**Transcriptional repressor CTCF (CTCF) in Gallus gallus [Q08705]**

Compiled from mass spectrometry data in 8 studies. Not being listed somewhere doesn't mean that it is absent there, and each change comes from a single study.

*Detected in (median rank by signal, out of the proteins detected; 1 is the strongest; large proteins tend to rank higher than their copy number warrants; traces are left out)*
• bursa of Fabricius (Gallus gallus with Reticuloendotheliosis virus): rank 560 of 5600 (1 study)
• midbrain: rank 1500 of 5800 (1 study)
• skeletal muscle: rank 710 of 1000 (1 study)
• liver: rank 1800 of 5300 (1 study)
• DT40 cells: rank 1800 of 5100 (2 studies, 1300 to 2200)
• chondrogenic micromass culture: rank 2600 of 5900 (1 study)

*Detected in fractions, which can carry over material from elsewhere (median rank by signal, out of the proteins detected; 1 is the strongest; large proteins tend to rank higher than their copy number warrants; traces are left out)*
• DT40 cells, chromatin: rank 520 of 4200 (1 study)

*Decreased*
• day 15 vs day 1 of chondrogenic culture — chondrogenic micromass cultures from chicken embryonic limb bud chondroprogenitor cells — 2.4× (n=3)

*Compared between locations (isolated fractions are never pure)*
• migrasomes (collagen) vs cell body — Gallus gallus embryo cells — 1.4× lower (n=3)
• migrasomes (trypsin) vs cell body — Gallus gallus embryo cells — 1.7× lower (n=2)